**Sus scrofa heat shock protein beta-2 (XP_003129916.2)**

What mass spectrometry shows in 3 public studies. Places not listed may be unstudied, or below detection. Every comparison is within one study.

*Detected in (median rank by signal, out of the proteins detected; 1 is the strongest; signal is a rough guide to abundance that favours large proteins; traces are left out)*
  heart | #420 of 1300 (2 studies, 370 to 460)
  skeletal muscle | #540 of 1800 (2 studies, 440 to 640)
  triceps brachii muscle | #450 of 950 (1 study)
  skeletal muscle (thigh) | #620 of 1700 (1 study)
  biceps femoris muscle | #460 of 910 (1 study)
  skeletal muscle (upper arm) | #630 of 1600 (1 study)

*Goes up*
  differentiated vs proliferating, DMD, in satellite cells isolated from skeletal muscle of 3-day-old pigs and expanded in culture: 2.5x (n=4)
  DMD exon 52 deletion vs wild type, 4 months old, in skeletal muscle of domestic pigs: 2x (n=4)